== Bos taurus ALDH1A1 (Aldehyde dehydrogenase 1A1) [P48644] ==

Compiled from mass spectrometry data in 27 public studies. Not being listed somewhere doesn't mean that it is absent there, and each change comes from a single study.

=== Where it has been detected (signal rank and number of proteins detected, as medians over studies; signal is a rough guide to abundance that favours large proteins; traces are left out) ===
* liver [rank 2 of 720 (1 study)]
* submandibular gland [rank 15 of 3100 (1 study)]
* anterior pituitary [rank 31 of 3800 (1 study)]
* testis [rank 36 of 4400 (1 study)]
* rumen wall [rank 15 of 560 (1 study)]
* kidney [rank 110 of 5200 (1 study)]
* arcuate nucleus [rank 100 of 4300 (1 study)]
* rumen epithelium [rank 91 of 3000 (1 study)]
* corpus luteum [rank 120 of 1700 (1 study)]
* MDBK cells [rank 230 of 3100 (1 study)]
* skeletal muscle [rank 140 of 940 (1 study)]
* MDBK cells (Bos taurus with Caprine alphaherpesvirus 1) [rank 300 of 3100 (1 study)]
* embryo [rank 260 of 1700 (1 study)]
* oocytes [rank 170 of 700 (2 studies, 59 to 280)]
* vitreous humor [rank 250 of 1200 (1 study)]
* longissimus thoracis muscle [rank 200 of 600 (1 study)]
* 4-6 cell embryo [rank 390 of 1600 (1 study)]
* foodcrust [rank 160 of 230 (1 study)]
* myoblasts [rank 880 of 4800 (1 study)]
* 8-12 cell embryo [rank 520 of 1600 (1 study)]
* milk somatic cells [rank 600 of 1500 (1 study)]
* endometrial epithelial cells [rank 650 of 1700 (1 study)]
* granulosa cells [rank 1600 of 4100 (1 study)]
* blastocyst [rank 1300 of 2200 (2 studies, 1000 to 1500)]
* soft palate epithelial cells (Bos taurus with Foot-and-mouth disease virus) [rank 1600 of 2400 (1 study)]

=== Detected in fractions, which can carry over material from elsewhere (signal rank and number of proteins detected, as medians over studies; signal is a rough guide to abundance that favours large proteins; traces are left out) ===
* lens cortex, insoluble fraction [rank 19 of 1200 (1 study)]
* lens cortex, soluble fraction [rank 17 of 710 (1 study)]
* liver, membranes [rank 26 of 1000 (1 study)]
* vitreous humor, extracellular vesicles [rank 190 of 970 (1 study)]

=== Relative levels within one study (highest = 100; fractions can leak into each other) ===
* oviduct decellularized extracellular matrix 100, endometrium decellularized extracellular matrix 48

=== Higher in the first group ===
* estrous cycle day 8-12 vs day 5-7 — corpus luteum of German Fleckvieh dairy cows — 5.9× (n=8)
* heat inactivation after EV depletion vs no heat inactivation — small extracellular vesicles isolated by ultracentrifugation from foetal bovine serum — 1.6× (n=3)
* conventional differentiation medium vs undifferentiated myoblasts in myoblast medium — primary bovine myoblast lines derived from skeletal muscle and expanded in culture — 2.8× (n=2)

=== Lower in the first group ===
* estrous cycle day >18 vs day 13-17 (regression) — corpus luteum of German Fleckvieh dairy cows — 3.2× (n=8)

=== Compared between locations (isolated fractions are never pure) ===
* endometrium vs oviduct — Bos taurus decellularized extracellular matrix — 2× lower (n=10)